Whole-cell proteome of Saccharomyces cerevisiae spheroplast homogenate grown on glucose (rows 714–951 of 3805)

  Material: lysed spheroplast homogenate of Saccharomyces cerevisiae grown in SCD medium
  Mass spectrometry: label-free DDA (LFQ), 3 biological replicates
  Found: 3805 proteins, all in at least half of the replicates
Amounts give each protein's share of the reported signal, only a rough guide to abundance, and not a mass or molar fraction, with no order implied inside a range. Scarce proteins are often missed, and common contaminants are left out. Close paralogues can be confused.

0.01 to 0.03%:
  AAH1 – Adenine deaminase
  ACO2 – Homocitrate dehydratase, mitochondrial
  ADE1 – Phosphoribosylaminoimidazole-succinocarboxamide synthase
  ADE16 – Bifunctional purine biosynthesis protein ADE16
  ADE2 – Phosphoribosylaminoimidazole carboxylase
  ADK2 – GTP:AMP phosphotransferase, mitochondrial
  AGE2 – ADP-ribosylation factor GTPase-activating protein effector protein 2
  AIP1 – Actin-interacting protein 1
  ALT1 – Alanine aminotransferase, mitochondrial
  ARA1 – D-arabinose dehydrogenase [NAD(P)+] heavy chain
  ARC15 – Actin-related protein 2/3 complex subunit 5
  ARC19 – Actin-related protein 2/3 complex subunit 4
  ARC40 – Actin-related protein 2/3 complex subunit 1
  ARE2 – Sterol O-acyltransferase 2
  ARI1 – NADPH-dependent aldehyde reductase ARI1
  ARO7 – Chorismate mutase
  ARP2 – Actin-related protein 2
  ATG20 – Autophagy-related protein 20
  ATP15 – ATP synthase subunit epsilon, mitochondrial
  ATP19 – ATP synthase subunit K, mitochondrial
  ATP20 – ATP synthase subunit g, mitochondrial
  BCY1 – cAMP-dependent protein kinase regulatory subunit
  BNA1 – 3-hydroxyanthranilate 3,4-dioxygenase
  CDC10 – Cell division control protein 10
  CDC12 – Cell division control protein 12
  CDC42 – Cell division control protein 42
  CHO2 – Phosphatidylethanolamine N-methyltransferase
  CKA2 – Casein kinase II subunit alpha'
  CNB1 – Calcineurin subunit B
  COG4 – Conserved oligomeric Golgi complex subunit 4
  COP1 – Coatomer subunit alpha
  COX5A – Cytochrome c oxidase subunit 5A, mitochondrial
  CWP1 – Cell wall protein CWP1
  CYT1 – Cytochrome c1, heme protein, mitochondrial
  DBP5 – ATP-dependent RNA helicase DBP5
  DHH1 – ATP-dependent RNA helicase DHH1
  DIM1 – Dimethyladenosine transferase
  DLD1 – D-lactate dehydrogenase [cytochrome] 1, mitochondrial
  DPH5 – Diphthine methyl ester synthase
  DRE2 – Fe-S cluster assembly protein DRE2
  DST1 – Transcription elongation factor S-II
  DUT1 – Deoxyuridine 5'-triphosphate nucleotidohydrolase
  ECM14 – Inactive metallocarboxypeptidase ECM14
  EDE1 – EH domain-containing and endocytosis protein 1
  ELO2 – Fatty acid elongase 2
  EMC1 – ER membrane protein complex subunit 1
  ERG27 – 3-keto-steroid reductase ERG27
  ERG5 – C-22 sterol desaturase ERG5
  ERG8 – Phosphomevalonate kinase
  ERP4 – Protein ERP4
  EXG2 – Glucan 1,3-beta-glucosidase 2
  FCY1 – Cytosine deaminase
  FET3 – Iron transport multicopper oxidase FET3
  FOL2 – GTP cyclohydrolase 1
  FPR2 – Peptidyl-prolyl cis-trans isomerase FPR2
  FSF1 – Sideroflexin FSF1
  FTR1 – Plasma membrane iron permease
  FUM1 – Fumarate hydratase, mitochondrial
  GAS5 – 1,3-beta-glucanosyltransferase GAS5
  GBP2 – Serine/arginine (SR)-type shuttling mRNA binding protein GBP2
  GCN20 – Protein GCN20
  GCV3 – Glycine cleavage system H protein, mitochondrial
  GCY1 – Glycerol 2-dehydrogenase (NADP(+))
  GDA1 – Guanosine-diphosphatase
  GDI1 – Rab GDP-dissociation inhibitor
  GEA1 – ARF guanine-nucleotide exchange factor 1
  GGA2 – ADP-ribosylation factor-binding protein GGA2
  GLK1 – Glucokinase-1
  GRX3 – Monothiol glutaredoxin-3
  GRX5 – Monothiol glutaredoxin-5, mitochondrial
  GSY1 – Glycogen [starch] synthase isoform 1
  HEK2 – Heterogeneous nuclear rnp K-like protein 2
  HEM15 – Ferrochelatase, mitochondrial
  HIF1 – HAT1-interacting factor 1
  HIS5 – Histidinol-phosphate aminotransferase
  HMG1 – 3-hydroxy-3-methylglutaryl-coenzyme A reductase 1
  HOG1 – Mitogen-activated protein kinase HOG1
  HSP78 – Heat shock protein 78, mitochondrial
  HXT2 – High-affinity glucose transporter HXT2
  IFA38 – Very-long-chain 3-oxoacyl-CoA reductase
  INH1 – F(1)-ATPase inhibitor IF(1), mitochondrial
  KGD1 – 2-oxoglutarate dehydrogenase, mitochondrial
  KRE2 – Glycolipid 2-alpha-mannosyltransferase
  KRR1 – KRR1 small subunit processome component
  LAP3 – Cysteine proteinase 1, mitochondrial
  LCB1 – Serine palmitoyltransferase 1
  LHP1 – La protein homolog
  LSM12 – Protein LSM12
  LSM6 – LSM complex subunit LSM6
  LSO2 – Protein LSO2
  LYS1 – Saccharopine dehydrogenase [NAD(+), L-lysine-forming]
  LYS4 – Homoaconitase, mitochondrial
  MAD1 – Spindle assembly checkpoint component MAD1
  MAK11 – Protein MAK11
  MAM33 – Mitochondrial acidic protein MAM33
  MAP2 – Methionine aminopeptidase 2
  MCA1 – Metacaspase-1
  MCK1 – Protein kinase MCK1
  MDY2 – Ubiquitin-like protein MDY2
  MKT1 – Post-transcriptional regulator MKT1
  MNN11 – Probable alpha-1,6-mannosyltransferase MNN11
  MNN5 – Alpha-1,2-mannosyltransferase MNN5
  MNN9 – Mannan polymerase complexes subunit MNN9
  MRC1 – Mediator of replication checkpoint protein 1
  MRF1 – Peptide chain release factor 1, mitochondrial
  MRP8 – Uncharacterized protein MRP8
  MTC1 – Maintenance of telomere capping protein 1
  MTR4 – ATP-dependent RNA helicase DOB1
  NAM9 – Small ribosomal subunit protein uS4m
  NAT1 – N-terminal acetyltransferase A complex subunit NAT1
  NCP1 – NADPH--cytochrome P450 reductase
  NHP6B – Non-histone chromosomal protein 6B
  NIF3 – NGG1-interacting factor 3
  NIP7 – 60S ribosome subunit biogenesis protein NIP7
  NIT3 – Omega-amidase NIT3
  NMD3 – 60S ribosomal export protein NMD3
  NOC2 – Nucleolar complex protein 2
  NOG2 – Nucleolar GTP-binding protein 2
  NOP13 – Nucleolar protein 13
  NUM1 – Nuclear migration protein NUM1
  PBI2 – Protease B inhibitor 2
  PCM1 – Phosphoacetylglucosamine mutase
  PDX1 – Pyruvate dehydrogenase complex protein X component, mitochondrial
  PFY1 – Profilin
  PHB1 – Prohibitin-1
  PHB2 – Prohibitin-2
  PMT4 – Dolichyl-phosphate-mannose--protein mannosyltransferase 4
  PRB1 – Cerevisin
  PRC1 – Carboxypeptidase Y
  PRE1 – Proteasome subunit beta type-4
  PRE3 – Proteasome subunit beta type-1
  PRE7 – Proteasome subunit beta type-6
  PRE8 – Proteasome subunit alpha type-2
  PRO1 – Glutamate 5-kinase
  PRP43 – Pre-mRNA-splicing factor ATP-dependent RNA helicase PRP43
  PRS5 – Ribose-phosphate pyrophosphokinase 5
  PTC4 – Protein phosphatase 2C homolog 4
  PUF6 – Pumilio homology domain family member 6
  PUP1 – Proteasome subunit beta type-2
  PUP2 – Proteasome subunit alpha type-5
  PWP1 – Periodic tryptophan protein 1
  QCR10 – Cytochrome b-c1 complex subunit 10, mitochondrial
  QCR6 – Cytochrome b-c1 complex subunit 6, mitochondrial
  QCR8 – Cytochrome b-c1 complex subunit 8, mitochondrial
  RAD23 – UV excision repair protein RAD23
  RAD52 – DNA repair and recombination protein RAD52
  RDI1 – Rho GDP-dissociation inhibitor
  RDL1 – Thiosulfate:glutathione sulfurtransferase
  RDL2 – Thiosulfate sulfurtransferase RDL2, mitochondrial
  RET3 – Coatomer subunit zeta
  RIB1 – GTP cyclohydrolase-2
  RKI1 – Ribose-5-phosphate isomerase
  RLF2 – Chromatin assembly factor 1 subunit A
  RLP24 – Ribosome biogenesis protein RLP24
  RLP7 – Ribosome biogenesis protein RLP7
  RNR1 – Ribonucleoside-diphosphate reductase large chain 1
  RPA43 – DNA-directed RNA polymerase I subunit RPA43
  RPA49 – DNA-directed RNA polymerase I subunit RPA49
  RPB10 – DNA-directed RNA polymerases I, II, and III subunit RPABC5
  RPB2 – DNA-directed RNA polymerase II subunit RPB2
  RPB4 – DNA-directed RNA polymerase II subunit RPB4
  RPB5 – DNA-directed RNA polymerases I, II, and III subunit RPABC1
  RPB8 – DNA-directed RNA polymerases I, II, and III subunit RPABC3
  RPC10 – DNA-directed RNA polymerases I, II, and III subunit RPABC4
  RPF2 – Ribosome biogenesis protein RPF2
  RPN1 – 26S proteasome regulatory subunit RPN1
  RPN11 – Ubiquitin carboxyl-terminal hydrolase RPN11
  RPN12 – 26S proteasome regulatory subunit RPN12
  RPN13 – 26S proteasome regulatory subunit RPN13
  RPN3 – 26S proteasome regulatory subunit RPN3
  RPN8 – 26S proteasome regulatory subunit RPN8
  RPN9 – 26S proteasome regulatory subunit RPN9
  RPO21 – DNA-directed RNA polymerase II subunit RPB1
  RPS9A – Small ribosomal subunit protein uS4A
  RPT2 – 26S proteasome regulatory subunit 4 homolog
  RPT3 – 26S proteasome regulatory subunit 6B homolog
  RPT4 – 26S proteasome subunit RPT4
  RPT6 – 26S proteasome regulatory subunit 8 homolog
  RRP1 – Ribosomal RNA-processing protein 1
  SAM3 – S-adenosylmethionine permease SAM3
  SBH2 – Protein transport protein SBH2
  SCL1 – Proteasome subunit alpha type-1
  SCM4 – Protein SCM4
  SCO1 – Protein SCO1, mitochondrial
  SCS7 – Ceramide very long chain fatty acid hydroxylase SCS7
  SDH1 – Succinate dehydrogenase [ubiquinone] flavoprotein subunit, mitochondrial
  SEC17 – Alpha-soluble NSF attachment protein
  SEC28 – Coatomer subunit epsilon
  SER2 – Phosphoserine phosphatase
  SET5 – Histone-lysine N-methyltransferase SET5
  SFA1 – S-(hydroxymethyl)glutathione dehydrogenase
  SFM1 – Protein arginine N-methyltransferase SFM1
  SHB17 – Sedoheptulose 1,7-bisphosphatase
  SHR3 – Secretory component protein SHR3
  SKP1 – Suppressor of kinetochore protein 1
  SNC2 – Synaptobrevin homolog 2
  SNF4 – 5'-AMP-activated protein kinase subunit gamma
  SPN1 – Transcription factor SPN1
  SPT16 – FACT complex subunit SPT16
  SQT1 – Ribosome assembly protein SQT1
  SRP1 – Importin subunit alpha
  SRP101 – Signal recognition particle receptor subunit alpha homolog
  SRP72 – Signal recognition particle subunit SRP72
  SSO1 – Protein SSO1
  SVF1 – Ceramide-binding protein SVF1
  TCB3 – Tricalbin-3
  TIM44 – Mitochondrial import inner membrane translocase subunit TIM44
  TIM50 – Mitochondrial import inner membrane translocase subunit TIM50
  TMA108 – Protein TMA108
  TMA20 – Translation machinery-associated protein 20
  TMA46 – Translation machinery-associated protein 46
  TOF2 – Topoisomerase 1-associated factor 2
  TOM1 – E3 ubiquitin-protein ligase TOM1
  TOR1 – Serine/threonine-protein kinase TOR1
  TOS1 – Probable circularly permuted 1,3-beta-glucanase TOS1
  TPM2 – Tropomyosin-2
  TRM1 – tRNA (guanine(26)-N(2))-dimethyltransferase, mitochondrial
  TRM82 – tRNA (guanine-N(7)-)-methyltransferase non-catalytic subunit TRM82
  TSR1 – Ribosome biogenesis protein TSR1
  TUM1 – Thiosulfate sulfurtransferase TUM1
  TY1A-PL/TY1A-LR2/TY1A-ER1/… – Transposon Ty1-PL Gag polyprotein
  UBC13 – Ubiquitin-conjugating enzyme E2 13
  UBP6 – Ubiquitin carboxyl-terminal hydrolase 6
  UTP10 – U3 small nucleolar RNA-associated protein 10
  UTP14 – U3 small nucleolar RNA-associated protein 14
  UTP20 – U3 small nucleolar RNA-associated protein 20
  VMA3 – V-type proton ATPase subunit c
  WBP1 – Dolichyl-diphosphooligosaccharide--protein glycosyltransferase subunit WBP1
  YDL124W – NADPH-dependent alpha-keto amide reductase
  YHR112C – Uncharacterized trans-sulfuration enzyme YHR112C
  YIF1 – Protein transport protein YIF1
  YKL033W-A – Probable pseudouridine-5'-phosphatase YKL033W-A
  YLR179C – Uncharacterized protein YLR179C
  YML6 – Large ribosomal subunit protein uL4m
  YNK1 – Nucleoside diphosphate kinase
  YPR010C-A – UPF0495 protein YPR010C-A
  YPT31 – GTP-binding protein YPT31/YPT8
  YSA1 – ADP-ribose pyrophosphatase